# TMA20 Translation machinery-associated protein 20, Saccharomyces cerevisiae

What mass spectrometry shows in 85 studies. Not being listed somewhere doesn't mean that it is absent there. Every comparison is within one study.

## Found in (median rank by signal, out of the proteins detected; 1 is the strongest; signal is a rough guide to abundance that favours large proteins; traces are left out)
  cultured cells — #840 of 3100 (79 studies, middle half 640 to 1000)
  meiotic cells — #1200 of 2600 (1 study)
  colonies — #1200 of 2500 (1 study)

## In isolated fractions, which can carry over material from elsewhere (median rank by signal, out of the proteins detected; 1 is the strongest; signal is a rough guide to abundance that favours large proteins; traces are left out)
  cultured cells, 78,000 g pellet — #520 of 2800 (1 study)
  cultured cells, cytosol — #580 of 2600 (1 study)
  cultured cells, insoluble fraction — #820 of 3200 (2 studies, 790 to 850)
  cultured cells, nucleus — #960 of 3300 (1 study)

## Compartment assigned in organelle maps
  cytosol — yeast cells

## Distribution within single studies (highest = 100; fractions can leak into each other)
  fractions of cultured cells: whole 100, crude membranes 87, ER membranes, Rtn1 immunoisolation 37, carbonate-washed membranes 32
  fractions of cultured cells: cytosol 100, 78,000 g pellet 96, 24,000 g pellet 41, 1,000 g pellet 40, down to 6,000 g pellet 27

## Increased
  FAS2 promoter and 5' UTR swap vs wild type, in baker's yeast cells: 1.9-fold (n=4)

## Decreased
  tunicamycin (4 h) vs untreated, in wild-type Saccharomyces cerevisiae cells grown in SCD medium: 1.6-fold (n=4)

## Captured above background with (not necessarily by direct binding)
  FLAG-tagged Jlp2 pull-down vs HA-tagged Jlp2 control, in anti-FLAG pull-downs from Saccharomyces cerevisiae cells: 16-fold (n=4)

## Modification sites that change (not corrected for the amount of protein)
  S47 phosphorylation (P89886): 8 days of starvation vs exponential growth, both untreated, in Saccharomyces cerevisiae cells grown in SD medium: quantified only in day 8 untreated (n=3)